sqst-1, SeQueSTosome related, Caenorhabditis elegans

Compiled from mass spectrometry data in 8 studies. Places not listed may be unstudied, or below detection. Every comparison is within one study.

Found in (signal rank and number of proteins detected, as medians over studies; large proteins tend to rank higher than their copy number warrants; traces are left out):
• whole organism  no. 2500 of 5200 (2 studies, 1400 to 3600)
• young adult  no. 3500 of 5400 (1 study)

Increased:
• UV-B (60 mJ/cm2, 6 h) vs mock treatment, in whole L1 larvae of Caenorhabditis elegans (wild type N2): 5.7× (n=5)
• UV-B (60 mJ/cm2, 6 h) vs mock treatment, in whole L1 larvae of Caenorhabditis elegans lin-52(n771) mutants: 4.4× (n=5)
• ufd-3 mutant vs wild type, in whole Caenorhabditis elegans worms: 2.2× (n=3)
• day 5 vs day 1 of adulthood, wild type, in whole adult C. elegans worms: 1.6× (n=4)
• day 15 vs day 1 of adulthood, wild type, in whole adult C. elegans worms: 1.6× (n=4)
• daf-2(e1370) vs wild type, both at day 15 of adulthood, in whole adult C. elegans worms: 1.9× (n=4)
• cisplatin (300 ug/ml, 6 h) vs untreated, in 1-day-old adult Caenorhabditis elegans wild-type worms: 1.9× (n=4)
• cisplatin (300 ug/ml, 6 h) vs untreated, in sek-1 mutants, in 1-day-old adult Caenorhabditis elegans sek-1 mutant worms: 2.3× (n=4)

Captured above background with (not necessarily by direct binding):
• anti-Lys48-linked polyubiquitin IP vs anti-FLAG control IP, in immunoprecipitates from wild-type Caenorhabditis elegans at day 5 of adulthood: 4.5× (n=3)
• TurboID::PRG-1 pull-down vs TurboID::PIE-1 3'UTR control, in TurboID proximity-labelling pull-downs from adult Caenorhabditis elegans: 4.5× (n=3)
• ENDU-2::EGFP pull-down vs control pull-down, in anti-GFP immunoprecipitates from Caenorhabditis elegans animals: 80× (n=2)

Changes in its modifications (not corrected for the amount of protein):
• K334 ubiquitination (diGly remnant on lysine) (F1LIM5): rpn-6 RNAi vs empty-vector RNAi, in whole day-5 adult Caenorhabditis elegans worms: 3.8× lower (n=3)